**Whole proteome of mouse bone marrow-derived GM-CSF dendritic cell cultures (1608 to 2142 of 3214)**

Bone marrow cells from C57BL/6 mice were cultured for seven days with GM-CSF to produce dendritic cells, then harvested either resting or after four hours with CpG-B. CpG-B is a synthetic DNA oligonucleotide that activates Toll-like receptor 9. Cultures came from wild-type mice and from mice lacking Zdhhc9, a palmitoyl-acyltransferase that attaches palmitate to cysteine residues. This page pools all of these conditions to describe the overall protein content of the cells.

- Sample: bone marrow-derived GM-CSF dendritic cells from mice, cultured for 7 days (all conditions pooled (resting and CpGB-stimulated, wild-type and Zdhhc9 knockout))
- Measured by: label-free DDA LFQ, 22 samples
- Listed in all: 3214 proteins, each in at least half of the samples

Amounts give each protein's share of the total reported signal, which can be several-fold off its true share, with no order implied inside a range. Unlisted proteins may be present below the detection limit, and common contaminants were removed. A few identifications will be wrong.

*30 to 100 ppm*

| Gene | Protein |
| --- | --- |
| Abcd3 | ATP-binding cassette sub-family D member 3 |
| Abcf2 | ATP-binding cassette sub-family F member 2 |
| Acaca | Acetyl-CoA carboxylase 1 |
| Acat2 | Acetyl-CoA acetyltransferase, cytosolic |
| Acot13 | Acyl-coenzyme A thioesterase 13 |
| Add1 | Alpha-adducin |
| Agfg1 | Arf-GAP domain and FG repeat-containing protein 1 |
| Akap8 | A-kinase anchor protein 8 |
| Akr1c13 | Aldo-keto reductase family 1 member C13 |
| Akt1 | RAC-alpha serine/threonine-protein kinase |
| Alg2 | Alpha-1,3/1,6-mannosyltransferase ALG2 |
| Alox5ap | Arachidonate 5-lipoxygenase-activating protein |
| Ampd2 | AMP deaminase 2 |
| Ankfy1 | Rabankyrin-5 |
| Ano10 | Anoctamin-10 |
| Ap2s1 | AP-2 complex subunit sigma |
| Ap3m1 | AP-3 complex subunit mu-1 |
| Ap3s1 | AP-3 complex subunit sigma-1 |
| Apaf1 | Apoptotic protease-activating factor 1 |
| Apmap | Adipocyte plasma membrane-associated protein |
| Apobec3 | DNA dC->dU-editing enzyme APOBEC-3 |
| Apoo | MICOS complex subunit Mic26 |
| Appl1 | DCC-interacting protein 13-alpha |
| Arfgap2 | ADP-ribosylation factor GTPase-activating protein 2 |
| Arg1 | Arginase-1 |
| Arhgap30 | Rho GTPase-activating protein 30 |
| Arhgef7 | Rho guanine nucleotide exchange factor 7 |
| Arid1a | AT-rich interactive domain-containing protein 1A |
| Arih1 | E3 ubiquitin-protein ligase ARIH1 |
| Asap1 | Arf-GAP with SH3 domain, ANK repeat and PH domain-containing protein 1 |
| Asph | Aspartyl/asparaginyl beta-hydroxylase |
| Atad1 | Outer mitochondrial transmembrane helix translocase |
| Atp13a1 | Endoplasmic reticulum transmembrane helix translocase |
| Atp1a3/Atp1a2 | Sodium/potassium-transporting ATPase subunit alpha-3 |
| Atp2c1 | Calcium-transporting ATPase type 2C member 1 |
| Atrx | Transcriptional regulator ATRX |
| Atxn10 | Ataxin-10 |
| Aup1 | Lipid droplet-regulating VLDL assembly factor AUP1 |
| B4galnt1 | Beta-1,4 N-acetylgalactosaminyltransferase 1 |
| Babam1 | BRISC and BRCA1-A complex member 1 |
| Babam2 | BRISC and BRCA1-A complex member 2 |
| Bag6 | Large proline-rich protein BAG6 |
| Baz1b | Tyrosine-protein kinase BAZ1B |
| Bdh1 | D-beta-hydroxybutyrate dehydrogenase, mitochondrial |
| Bmp2k | BMP-2-inducible protein kinase |
| Bop1 | Ribosome biogenesis protein BOP1 |
| Bpnt1 | 3'(2'),5'-bisphosphate nucleotidase 1 |
| Brcc3 | Lys-63-specific deubiquitinase BRCC36 |
| Bsg | Basigin |
| Bst1 | ADP-ribosyl cyclase/cyclic ADP-ribose hydrolase 2 |
| Btk | Tyrosine-protein kinase BTK |
| C3 | Complement C3 |
| Casp6 | Caspase-6 |
| Casp7 | Caspase-7 |
| Cbfb | Core-binding factor subunit beta |
| Cbx1 | Chromobox protein homolog 1 |
| Cc2d1b | Coiled-coil and C2 domain-containing protein 1B |
| Ccar1 | Cell division cycle and apoptosis regulator protein 1 |
| Ccar2 | Cell cycle and apoptosis regulator protein 2 |
| Ccdc22 | Coiled-coil domain-containing protein 22 |
| Ccdc50 | Coiled-coil domain-containing protein 50 |
| Ccdc6 | Coiled-coil domain-containing protein 6 |
| Ccdc88b | Coiled-coil domain-containing protein 88B |
| Ccdc93 | Coiled-coil domain-containing protein 93 |
| Cd180 | CD180 antigen |
| Cd302 | CD302 antigen |
| Cd84 | SLAM family member 5 |
| Cds2 | Phosphatidate cytidylyltransferase 2 |
| Ceacam1 | Cell adhesion molecule CEACAM1 |
| Cers5 | Ceramide synthase 5 |
| Cers6 | Ceramide synthase 6 |
| Cert1 | Ceramide transfer protein |
| Cfdp1 | Craniofacial development protein 1 |
| Chchd2 | Coiled-coil-helix-coiled-coil-helix domain-containing protein 2 |
| Cherp | Calcium homeostasis endoplasmic reticulum protein |
| Chm | Rab proteins geranylgeranyltransferase component A 1 |
| Chtop | Chromatin target of PRMT1 protein |
| Ciao1 | Probable cytosolic iron-sulfur protein assembly protein CIAO1 |
| Ciao2b | Cytosolic iron-sulfur assembly component 2B |
| Cisd1 | CDGSH iron-sulfur domain-containing protein 1 |
| Ckap5 | Cytoskeleton-associated protein 5 |
| Clcc1 | Chloride channel CLIC-like protein 1 |
| Clcn7 | H(+)/Cl(-) exchange transporter 7 |
| Clec4e | C-type lectin domain family 4 member E |
| Clptm1 | Putative lipid scramblase CLPTM1 |
| Clptm1l | Lipid scramblase CLPTM1L |
| Cltb | Clathrin light chain B |
| Cnpy4 | Protein canopy homolog 4 |
| Commd3 | COMM domain-containing protein 3 |
| Commd8 | COMM domain-containing protein 8 |
| Cops7a | COP9 signalosome complex subunit 7a |
| Cops8 | COP9 signalosome complex subunit 8 |
| Coq9 | Ubiquinone biosynthesis protein COQ9, mitochondrial |
| Cpox | Oxygen-dependent coproporphyrinogen-III oxidase, mitochondrial |
| Cpsf3 | Cleavage and polyadenylation specificity factor subunit 3 |
| Crat | Carnitine O-acetyltransferase |
| Crkl | Crk-like protein |
| Cryl1 | Lambda-crystallin homolog |
| Cstf2 | Cleavage stimulation factor subunit 2 |
| Ctcf | Transcriptional repressor CTCF |
| Ctnnb1 | Catenin beta-1 |
| Cul1 | Cullin-1 |
| Cyb5r1 | NADH-cytochrome b5 reductase 1 |
| Cyth1 | Cytohesin-1 |
| Cyth4 | Cytohesin-4 |
| Czib | CXXC motif containing zinc binding protein |
| Dab2 | Disabled homolog 2 |
| Daglb | Diacylglycerol lipase-beta |
| Dctn3 | Dynactin subunit 3 |
| Dctn4 | Dynactin subunit 4 |
| Ddrgk1 | DDRGK domain-containing protein 1 |
| Ddx42 | ATP-dependent RNA helicase DDX42 |
| Ddx46 | Probable ATP-dependent RNA helicase DDX46 |
| Dennd10 | DENN domain-containing protein 10 |
| Dera | Deoxyribose-phosphate aldolase |
| Dglucy | D-glutamate cyclase, mitochondrial |
| Dhfr | Dihydrofolate reductase |
| Dkc1 | H/ACA ribonucleoprotein complex subunit DKC1 |
| Dnaja1 | DnaJ homolog subfamily A member 1 |
| Dnaja2 | DnaJ homolog subfamily A member 2 |
| Dnajc2 | DnaJ homolog subfamily C member 2 |
| Dnajc5 | DnaJ homolog subfamily C member 5 |
| Dnajc7 | DnaJ homolog subfamily C member 7 |
| Dock10 | Dedicator of cytokinesis protein 10 |
| Dok1 | Docking protein 1 |
| Dok3 | Docking protein 3 |
| Dpm1 | Dolichol-phosphate mannosyltransferase subunit 1 |
| Dpp9 | Dipeptidyl peptidase 9 |
| Dpy30 | Protein dpy-30 homolog |
| Drg1 | Developmentally-regulated GTP-binding protein 1 |
| Dync1li2 | Cytoplasmic dynein 1 light intermediate chain 2 |
| Dynll2 | Dynein light chain 2, cytoplasmic |
| Ebp | 3-beta-hydroxysteroid-Delta(8),Delta(7)-isomerase |
| Eif2b4 | Translation initiation factor eIF2B subunit delta |
| Eif2s3y | Eukaryotic translation initiation factor 2 subunit 3, Y-linked |
| Eif4a2 | Eukaryotic initiation factor 4A-II |
| Elane | Neutrophil elastase |
| Emc1 | ER membrane protein complex subunit 1 |
| Emc2 | ER membrane protein complex subunit 2 |
| Emc3 | ER membrane protein complex subunit 3 |
| Emc7 | Endoplasmic reticulum membrane protein complex subunit 7 |
| Emc8 | ER membrane protein complex subunit 8 |
| Eml2 | Echinoderm microtubule-associated protein-like 2 |
| Eml4 | Echinoderm microtubule-associated protein-like 4 |
| Eno3 | Beta-enolase |
| Enoph1 | Enolase-phosphatase E1 |
| Ensa | Alpha-endosulfine |
| Ephx1 | Epoxide hydrolase 1 |
| Eps15 | Epidermal growth factor receptor substrate 15 |
| Eps15l1 | Epidermal growth factor receptor substrate 15-like 1 |
| Ergic1 | Endoplasmic reticulum-Golgi intermediate compartment protein 1 |
| Etfdh | Electron transfer flavoprotein-ubiquinone oxidoreductase, mitochondrial |
| Exosc7 | Exosome complex exonuclease RRP42 |
| Faf2 | FAS-associated factor 2 |
| Fam162a | Protein FAM162A |
| Fam3c | Protein FAM3C |
| Fam50a/Fam50b | Protein FAM50A |
| Fam98b | Protein FAM98B |
| Far1 | Fatty acyl-CoA reductase 1 |
| Farsb | Phenylalanine--tRNA ligase beta subunit |
| Fcgr1 | High affinity immunoglobulin gamma Fc receptor I |
| Fcgr2 | Low affinity immunoglobulin gamma Fc region receptor II |
| Fcho2 | F-BAR domain only protein 2 |
| Fes | Tyrosine-protein kinase Fes/Fps |
| Fkbp3 | Peptidyl-prolyl cis-trans isomerase FKBP3 |
| Frmd8 | FERM domain-containing protein 8 |
| G3bp1 | Ras GTPase-activating protein-binding protein 1 |
| Gak | Cyclin-G-associated kinase |
| Galk1 | Galactokinase |
| Galk2 | N-acetylgalactosamine kinase |
| Galm | Galactose mutarotase |
| Galnt7 | N-acetylgalactosaminyltransferase 7 |
| Gas7 | Growth arrest-specific protein 7 |
| Gatd1 | Glutamine amidotransferase-like class 1 domain-containing protein 1 |
| Gbp3 | Guanylate-binding protein 3 |
| Gfm1 | Elongation factor G, mitochondrial |
| Gfus | GDP-L-fucose synthase |
| Gga1 | ADP-ribosylation factor-binding protein GGA1 |
| Gk | Glycerol kinase |
| Glb1 | Beta-galactosidase |
| Gmds | GDP-mannose 4,6 dehydratase |
| Gmip | GEM-interacting protein |
| Gmppa | Mannose-1-phosphate guanylyltransferase regulatory subunit alpha |
| Gpr84 | G-protein coupled receptor 84 |
| Gpsm3 | G-protein-signaling modulator 3 |
| Grhpr | Glyoxylate reductase/hydroxypyruvate reductase |
| Gripap1 | GRIP1-associated protein 1 |
| Gsk3b | Glycogen synthase kinase-3 beta |
| Gtpbp1 | GTP-binding protein 1 |
| Gtpbp4 | GTP-binding protein 4 |
| Gys1 | Glycogen [starch] synthase, muscle |
| Hacd3 | Very-long-chain (3R)-3-hydroxyacyl-CoA dehydratase 3 |
| Hadh | Hydroxyacyl-coenzyme A dehydrogenase, mitochondrial |
| Hcfc1 | Host cell factor 1 |
| Hddc2 | 5'-deoxynucleotidase HDDC2 |
| Hdgfl2 | Hepatoma-derived growth factor-related protein 2 |
| Hexim1 | Protein HEXIM1 |
| Hgs | Hepatocyte growth factor-regulated tyrosine kinase substrate |
| Hgsnat | Heparan-alpha-glucosaminide N-acetyltransferase |
| Hint2 | Adenosine 5'-monophosphoramidase HINT2 |
| Hip1 | Huntingtin-interacting protein 1 |
| Hmgcs1 | Hydroxymethylglutaryl-CoA synthase, cytoplasmic |
| Hmgn5 | High mobility group nucleosome-binding domain-containing protein 5 |
| Hnrnpdl | Heterogeneous nuclear ribonucleoprotein D-like |
| Hs1bp3 | HCLS1-binding protein 3 |
| Hsdl2 | Hydroxysteroid dehydrogenase-like protein 2 |
| Htra2 | Serine protease HTRA2, mitochondrial |
| Ide | Insulin-degrading enzyme |
| Ifih1 | Interferon-induced helicase C domain-containing protein 1 |
| Igf2r | Cation-independent mannose-6-phosphate receptor |
| Igsf6 | Immunoglobulin superfamily member 6 |
| Ik | Protein Red |
| Il16 | Pro-interleukin-16 |
| Ilf3 | Interleukin enhancer-binding factor 3 |
| Impa2 | Inositol monophosphatase 2 |
| Inf2 | Inverted formin-2 |
| Ipo4 | Importin-4 |
| Ipo7 | Importin-7 |
| Ipo9 | Importin-9 |
| Irgm1 | Immunity-related GTPase family M protein 1 |
| Isoc1 | Isochorismatase domain-containing protein 1 |
| Itgal | Integrin alpha-L |
| Itpa | Inosine triphosphate pyrophosphatase |
| Jpt2 | Jupiter microtubule associated homolog 2 |
| Klc4 | Kinesin light chain 4 |
| Kmo | Kynurenine 3-monooxygenase |
| Kpna2 | Importin subunit alpha-1 |
| Kpna3 | Importin subunit alpha-4 |
| Kynu | Kynureninase |
| Lamtor2 | Ragulator complex protein LAMTOR2 |
| Larp1 | La-related protein 1 |
| Lcp2 | Lymphocyte cytosolic protein 2 |
| Ldah | Lipid droplet-associated hydrolase |
| Lgals9 | Galectin-9 |
| Lima1 | LIM domain and actin-binding protein 1 |
| Lpl | Lipoprotein lipase |
| Lpp | Lipoma-preferred partner homolog |
| Lpxn | Leupaxin |
| Lrch4 | Leucine-rich repeat and calponin homology domain-containing protein 4 |
| Lrp1 | Prolow-density lipoprotein receptor-related protein 1 |
| Lrrfip2 | Leucine-rich repeat flightless-interacting protein 2 |
| Lsm12 | Protein LSM12 |
| Lsm14a | Protein LSM14 homolog A |
| Lsm3 | U6 snRNA-associated Sm-like protein LSm3 |
| Lsm4 | U6 snRNA-associated Sm-like protein LSm4 |
| Lss | Lanosterol synthase |
| Luc7l3 | Luc7-like protein 3 |
| Ly75 | Lymphocyte antigen 75 |
| Lypla1 | Acyl-protein thioesterase 1 |
| Macf1 | Microtubule-actin cross-linking factor 1, isoforms 1/2/3/4 |
| Malt1 | Mucosa-associated lymphoid tissue lymphoma translocation protein 1 homolog |
| Man2a1 | Alpha-mannosidase 2 |
| Man2b2 | Epididymis-specific alpha-mannosidase |
| Manba | Beta-mannosidase |
| Map1s | Microtubule-associated protein 1S |
| Map2k3 | Dual specificity mitogen-activated protein kinase kinase 3 |
| Map2k4 | Dual specificity mitogen-activated protein kinase kinase 4 |
| Mcemp1 | Mast cell-expressed membrane protein 1 |
| Mecr | Enoyl-[acyl-carrier-protein] reductase, mitochondrial |
| Memo1 | Protein MEMO1 |
| Mfsd10 | Major facilitator superfamily domain-containing protein 10 |
| Mia2 | Melanoma inhibitory activity protein 2 |
| Mindy1 | Ubiquitin carboxyl-terminal hydrolase MINDY-1 |
| Mki67 | Proliferation marker protein Ki-67 |
| Mmp12 | Macrophage metalloelastase |
| Mob4 | MOB-like protein phocein |
| Mpdu1 | Mannose-P-dolichol utilization defect 1 protein |
| Mpp1 | 55 kDa erythrocyte membrane protein |
| Mrps23 | Small ribosomal subunit protein mS23 |
| Mrps27 | Small ribosomal subunit protein mS27 |
| Mrto4 | mRNA turnover protein 4 homolog |
| Mtrex | Exosome RNA helicase MTR4 |
| Myg1 | MYG1 exonuclease |
| Naaa | N-acylethanolamine-hydrolyzing acid amidase |
| Nadk | NAD kinase |
| Naxe | NAD(P)H-hydrate epimerase |
| Nbeal2 | Neurobeachin-like protein 2 |
| Ncapd2 | Condensin complex subunit 1 |
| Ncbp1 | Nuclear cap-binding protein subunit 1 |
| Ndufb6 | NADH dehydrogenase [ubiquinone] 1 beta subcomplex subunit 6 |
| Ndufb7 | NADH dehydrogenase [ubiquinone] 1 beta subcomplex subunit 7 |
| Ndufc2 | NADH dehydrogenase [ubiquinone] 1 subunit C2 |
| Ndufs5 | NADH dehydrogenase [ubiquinone] iron-sulfur protein 5 |
| Ndufs6 | NADH dehydrogenase [ubiquinone] iron-sulfur protein 6, mitochondrial |
| Ndufs7 | NADH dehydrogenase [ubiquinone] iron-sulfur protein 7, mitochondrial |
| Ndufs8 | NADH dehydrogenase [ubiquinone] iron-sulfur protein 8, mitochondrial |
| Nedd4 | E3 ubiquitin-protein ligase NEDD4 |
| Nek9 | Serine/threonine-protein kinase Nek9 |
| Nfs1 | Cysteine desulfurase |
| Nfu1 | NFU1 iron-sulfur cluster scaffold homolog, mitochondrial |
| Nipbl | Nipped-B-like protein |
| Nisch | Nischarin |
| Nmi | N-myc-interactor |
| Nop2 | 28S rRNA (cytosine-C(5))-methyltransferase |
| Npc1 | NPC intracellular cholesterol transporter 1 |
| Npepl1 | Probable aminopeptidase NPEPL1 |
| Nras | GTPase NRas |
| Nrbp1 | Nuclear receptor-binding protein |
| Nsdhl | Sterol-4-alpha-carboxylate 3-dehydrogenase, decarboxylating |
| Nsun2 | RNA cytosine C(5)-methyltransferase NSUN2 |
| Nubp1 | Cytosolic Fe-S cluster assembly factor NUBP1 |
| Nudcd2 | NudC domain-containing protein 2 |
| Nudt21 | Cleavage and polyadenylation specificity factor subunit 5 |
| Nudt3 | Diphosphoinositol polyphosphate phosphohydrolase 1 |
| Nudt9 | ADP-ribose pyrophosphatase, mitochondrial |
| Nup133 | Nuclear pore complex protein Nup133 |
| Nup160 | Nuclear pore complex protein Nup160 |
| Nup210 | Nuclear pore membrane glycoprotein 210 |
| Nup214 | Nuclear pore complex protein Nup214 |
| Nup54 | Nuclear pore complex protein Nup54 |
| Ogfr | Opioid growth factor receptor |
| Ogt | UDP-N-acetylglucosamine--peptide N-acetylglucosaminyltransferase 110 kDa subunit |
| Opa1 | Dynamin-like GTPase OPA1, mitochondrial |
| Oxsr1 | Serine/threonine-protein kinase OSR1 |
| Padi4 | Protein-arginine deiminase type-4 |
| Pafah1b3 | Platelet-activating factor acetylhydrolase IB subunit alpha1 |
| Papss1 | Bifunctional 3'-phosphoadenosine 5'-phosphosulfate synthase 1 |
| Papss2 | Bifunctional 3'-phosphoadenosine 5'-phosphosulfate synthase 2 |
| Parp3 | Protein mono-ADP-ribosyltransferase PARP3 |
| Pbdc1 | Protein PBDC1 |
| Pcca | Propionyl-CoA carboxylase alpha chain, mitochondrial |
| Pccb | Propionyl-CoA carboxylase beta chain, mitochondrial |
| Pcmt1 | Protein-L-isoaspartate(D-aspartate) O-methyltransferase |
| Pcyox1 | Prenylcysteine oxidase 1 |
| Pcyt1a | Choline-phosphate cytidylyltransferase A |
| Pdcl3 | Phosducin-like protein 3 |
| Pde12 | 2',5'-phosphodiesterase 12 |
| Pds5a | Sister chromatid cohesion protein PDS5 homolog A |
| Pea15 | Astrocytic phosphoprotein PEA-15 |
| Pes1 | Pescadillo homolog |
| Pgm3 | Phosphoacetylglucosamine mutase |
| Phf5a | PHD finger-like domain-containing protein 5A |
| Pi4k2a | Phosphatidylinositol 4-kinase type 2-alpha |
| Pigk | GPI-anchor transamidase |
| Pigs | GPI-anchor transamidase component PIGS |
| Pik3cg | Phosphatidylinositol 4,5-bisphosphate 3-kinase catalytic subunit gamma isoform |
| Pik3r1 | Phosphatidylinositol 3-kinase regulatory subunit alpha |
| Pin1 | Peptidyl-prolyl cis-trans isomerase NIMA-interacting 1 |
| Pip4k2c | Phosphatidylinositol 5-phosphate 4-kinase type-2 gamma |
| Pitrm1 | Presequence protease, mitochondrial |
| Pkn1 | Serine/threonine-protein kinase N1 |
| Pla2g15 | Lysosomal phospholipase A and acyltransferase |
| Pla2g7 | Platelet-activating factor acetylhydrolase |
| Plbd2 | Putative phospholipase B-like 2 |
| Plcb2 | 1-phosphatidylinositol 4,5-bisphosphate phosphodiesterase beta-2 |
| Plod3 | Multifunctional procollagen lysine hydroxylase and glycosyltransferase LH3 |
| Plrg1 | Pleiotropic regulator 1 |
| Pls3 | Plastin-3 |
| Plscr1 | Phospholipid scramblase 1 |
| Plxdc2 | Plexin domain-containing protein 2 |
| Pml | Protein PML |
| Pmpca | Mitochondrial-processing peptidase subunit alpha |
| Pmpcb | Mitochondrial-processing peptidase subunit beta |
| Polr2a | DNA-directed RNA polymerase II subunit RPB1 |
| Polr2b | DNA-directed RNA polymerase II subunit RPB2 |
| Polr2h | DNA-directed RNA polymerases I, II, and III subunit RPABC3 |
| Pon3 | Serum paraoxonase/lactonase 3 |
| Ppig | Peptidyl-prolyl cis-trans isomerase G |
| Ppp1r21 | Protein phosphatase 1 regulatory subunit 21 |
| Ppp1r9b | Neurabin-2 |
| Ppp2r5a | Serine/threonine-protein phosphatase 2A 56 kDa regulatory subunit alpha isoform |
| Ppp4c | Serine/threonine-protein phosphatase 4 catalytic subunit |
| Ppp4r3a | Serine/threonine-protein phosphatase 4 regulatory subunit 3A |
| Ppp5c | Serine/threonine-protein phosphatase 5 |
| Ppp6r3 | Serine/threonine-protein phosphatase 6 regulatory subunit 3 |
| Prkaa1 | 5'-AMP-activated protein kinase catalytic subunit alpha-1 |
| Prkar2b | cAMP-dependent protein kinase type II-beta regulatory subunit |
| Prpf3 | U4/U6 small nuclear ribonucleoprotein Prp3 |
| Prpf38a | Pre-mRNA-splicing factor 38A |
| Prpf4 | U4/U6 small nuclear ribonucleoprotein Prp4 |
| Prpf6 | Pre-mRNA-processing factor 6 |
| Prpsap2 | Phosphoribosyl pyrophosphate synthase-associated protein 2 |
| Prrc1 | Protein PRRC1 |
| Prune1 | Exopolyphosphatase PRUNE1 |
| Psd4 | PH and SEC7 domain-containing protein 4 |
| Psmd9 | 26S proteasome non-ATPase regulatory subunit 9 |
| Psmf1 | Proteasome inhibitor PI31 subunit |
| Pstpip2 | Proline-serine-threonine phosphatase-interacting protein 2 |
| Ptges2 | Prostaglandin E synthase 2 |
| Ptpa | Serine/threonine-protein phosphatase 2A activator |
| Ptpn11 | Tyrosine-protein phosphatase non-receptor type 11 |
| Ptpn7 | Tyrosine-protein phosphatase non-receptor type 7 |
| Pura | Transcriptional activator protein Pur-alpha |
| Pyhin1/Ifi214 | Pyrin and HIN domain-containing protein 1 |
| Qki | KH domain-containing RNA-binding protein QKI |
| Rab27a | Ras-related protein Rab-27A |
| Rab31 | Ras-related protein Rab-31 |
| Rab44 | Ras-related protein Rab-44 |
| Rab5a | Ras-related protein Rab-5A |
| Rabgap1 | Rab GTPase-activating protein 1 |
| Rad21 | Double-strand-break repair protein rad21 homolog |
| Rae1 | mRNA export factor |
| Ranbp2 | E3 SUMO-protein ligase RanBP2 |
| Rassf4 | Ras association domain-containing protein 4 |
| Raver1 | Ribonucleoprotein PTB-binding 1 |
| Rbm17 | Splicing factor 45 |
| Rbx1 | E3 ubiquitin-protein ligase RBX1 |
| Rdh11 | Retinol dehydrogenase 11 |
| Rhoc | Rho-related GTP-binding protein RhoC |
| Ripk1 | Receptor-interacting serine/threonine-protein kinase 1 |
| Rnf213 | E3 ubiquitin-protein ligase RNF213 |
| Rnmt | mRNA cap guanine-N(7) methyltransferase |
| Rock1 | Rho-associated protein kinase 1 |
| Rpa2 | Replication protein A 32 kDa subunit |
| Rpe | Ribulose-phosphate 3-epimerase |
| Rpia | Ribose-5-phosphate isomerase |
| Rpl37a | Large ribosomal subunit protein eL43 |
| Rplp1 | Large ribosomal subunit protein P1 |
| Rprd1b | Regulation of nuclear pre-mRNA domain-containing protein 1B |
| Rraga/Rragb | Ras-related GTP-binding protein A |
| Rras2 | Ras-related protein R-Ras2 |
| Rsl1d1 | Ribosomal L1 domain-containing protein 1 |
| RtcA | RNA 3'-terminal phosphate cyclase |
| RTRAF | RNA transcription, translation and transport factor protein |
| Rufy1 | RUN and FYVE domain-containing protein 1 |
| Runx3 | Runt-related transcription factor 3 |
| Safb2 | Scaffold attachment factor B2 |
| Sap18 | Histone deacetylase complex subunit SAP18 |
| Sart3 | Spliceosome associated factor 3, U4/U6 recycling protein |
| Scarb2 | Lysosome membrane protein 2 |
| Scfd1 | Sec1 family domain-containing protein 1 |
| Scin | Scinderin |
| Sdcbp | Syntenin-1 |
| Sec11c | Signal peptidase complex catalytic subunit SEC11C |
| Sec62 | Translocation protein SEC62 |
| Sec63 | Translocation protein SEC63 homolog |
| Seh1l | Nucleoporin SEH1 |
| Sel1l | Protein sel-1 homolog 1 |
| Septin6 | Septin-6 |
| Sf3a2 | Splicing factor 3A subunit 2 |
| Sf3b5 | Splicing factor 3B subunit 5 |
| Sf3b6 | Splicing factor 3B subunit 6 |
| Shc1 | SHC-transforming protein 1 |
| Sirt2 | NAD-dependent protein deacetylase sirtuin-2 |
| Skic8 | Superkiller complex protein 8 |
| Slc15a3 | Solute carrier family 15 member 3 |
| Slc25a13 | Electrogenic aspartate/glutamate antiporter SLC25A13, mitochondrial |
| Slc25a20 | Mitochondrial carnitine/acylcarnitine carrier protein |
| Slc25a22 | Mitochondrial glutamate carrier 1 |
| Slc25a24 | Mitochondrial adenyl nucleotide antiporter SLC25A24 |
| Slc27a4 | Long-chain fatty acid transport protein 4 |
| Slc2a3 | Solute carrier family 2, facilitated glucose transporter member 3 |
| Slc30a7 | Zinc transporter 7 |
| Slc8a1 | Sodium/calcium exchanger 1 |
| Slirp | SRA stem-loop-interacting RNA-binding protein, mitochondrial |
| Smap2 | Stromal membrane-associated protein 2 |
| Smarca4 | SWI/SNF-related matrix-associated actin-dependent regulator of chromatin subfamily A member 4 |
| Smarcd2 | SWI/SNF-related matrix-associated actin-dependent regulator of chromatin subfamily D member 2 |
| Smarce1 | SWI/SNF-related matrix-associated actin-dependent regulator of chromatin subfamily E member 1 |
| Smc2 | Structural maintenance of chromosomes protein 2 |
| Smc4 | Structural maintenance of chromosomes protein 4 |
| Smchd1 | Structural maintenance of chromosomes flexible hinge domain-containing protein 1 |
| Snap29 | Synaptosomal-associated protein 29 |
| Snrnp40 | U5 small nuclear ribonucleoprotein 40 kDa protein |
| Snrpa1 | U2 small nuclear ribonucleoprotein A' |
| Snrpb2 | U2 small nuclear ribonucleoprotein B'' |
| Snrpe | Small nuclear ribonucleoprotein E |
| Snx9 | Sorting nexin-9 |
| Son | Protein SON |
| Sort1 | Sortilin |
| Sp100 | Nuclear autoantigen Sp-100 |
| Spg21 | Maspardin |
| Sptbn1 | Spectrin beta chain, non-erythrocytic 1 |
| Srpra | Signal recognition particle receptor subunit alpha |
| Srsf10 | Serine/arginine-rich splicing factor 10 |
| Ssbp1 | Single-stranded DNA-binding protein, mitochondrial |
| Stat2 | Signal transducer and activator of transcription 2 |
| Stat6 | Signal transducer and transcription activator 6 |
| Stk10 | Serine/threonine-protein kinase 10 |
| Stk38 | Serine/threonine-protein kinase 38 |
| Stx6 | Syntaxin-6 |
| Stxbp3 | Syntaxin-binding protein 3 |
| Supt6h | Transcription elongation factor SPT6 |
| Syap1 | Synapse-associated protein 1 |
| Syne1 | Nesprin-1 |
| Taco1 | Translational activator of cytochrome c oxidase 1 |
| Taok3 | Serine/threonine-protein kinase TAO3 |
| Tbcd | Tubulin-specific chaperone D |
| Tcerg1 | Transcription elongation regulator 1 |
| Tcof1 | Treacle protein |
| Thop1 | Thimet oligopeptidase |
| Tm9sf4 | Transmembrane 9 superfamily member 4 |
| Tmem33 | Transmembrane protein 33 |
| Tnfaip2 | Tumor necrosis factor alpha-induced protein 2 |
| Tomm70 | Mitochondrial import receptor subunit TOM70 |
| Top2b | DNA topoisomerase 2-beta |
| Tor1b | Torsin-1B |
| Trabd | TraB domain-containing protein |
| Tradd | Tumor necrosis factor receptor type 1-associated DEATH domain protein |
| Traf1 | TNF receptor-associated factor 1 |
| Trex1 | Three-prime repair exonuclease 1 |
| Trim25 | E3 ubiquitin/ISG15 ligase TRIM25 |
| Trip12 | E3 ubiquitin-protein ligase TRIP12 |
| Trp53i11 | Tumor protein p53-inducible protein 11 |
| Tsfm | Elongation factor Ts, mitochondrial |
| Txn2 | Thioredoxin, mitochondrial |
| Tyrobp | TYRO protein tyrosine kinase-binding protein |
| Uba3 | NEDD8-activating enzyme E1 catalytic subunit |
| Uba6 | Ubiquitin-like modifier-activating enzyme 6 |
| Ubap1 | Ubiquitin-associated protein 1 |
| Ube2g2 | Ubiquitin-conjugating enzyme E2 G2 |
| Ube2j1 | Ubiquitin-conjugating enzyme E2 J1 |
| Ube2v2 | Ubiquitin-conjugating enzyme E2 variant 2 |
| Ube2z | Ubiquitin-conjugating enzyme E2 Z |
| Ubtf | Nucleolar transcription factor 1 |
| Ubxn1 | UBX domain-containing protein 1 |
| Umps | Uridine 5'-monophosphate synthase |
| Unc119b | Protein unc-119 homolog B |
| Uqcrb | Cytochrome b-c1 complex subunit 7 |
| Uqcrq | Cytochrome b-c1 complex subunit 8 |
| Usp15 | Ubiquitin carboxyl-terminal hydrolase 15 |
| Usp39 | Ubiquitin carboxyl-terminal hydrolase 39 |
| Usp4 | Ubiquitin carboxyl-terminal hydrolase 4 |
| Usp7 | Ubiquitin carboxyl-terminal hydrolase 7 |
| Vamp4 | Vesicle-associated membrane protein 4 |
| Vma22 | Vacuolar ATPase assembly protein VMA22 |
| Vps13c | Intermembrane lipid transfer protein VPS13C |
| Vps16 | Vacuolar protein sorting-associated protein 16 homolog |
| Vps26c | Vacuolar protein sorting-associated protein 26C |
| Vps52 | Vacuolar protein sorting-associated protein 52 homolog |
| Vti1b | Vesicle transport through interaction with t-SNAREs homolog 1B |
| Washc2 | WASH complex subunit 2 |
| Wbp11 | WW domain-binding protein 11 |
| Wdr12 | Ribosome biogenesis protein WDR12 |
| Wdr26 | WD repeat-containing protein 26 |
| Wipf1 | WAS/WASL-interacting protein family member 1 |
| Wnk1 | Serine/threonine-protein kinase WNK1 |
| Xdh | Xanthine dehydrogenase/oxidase |
| Ybx3 | Y-box-binding protein 3 |
| Yipf3 | Protein YIPF3 |
| Ykt6 | Synaptobrevin homolog YKT6 |
| Zbtb8os | Protein archease |
| Zc3h15 | Zinc finger CCCH domain-containing protein 15 |
| Zc3hav1 | Zinc finger CCCH-type antiviral protein 1 |
| Zpr1 | Zinc finger protein ZPR1 |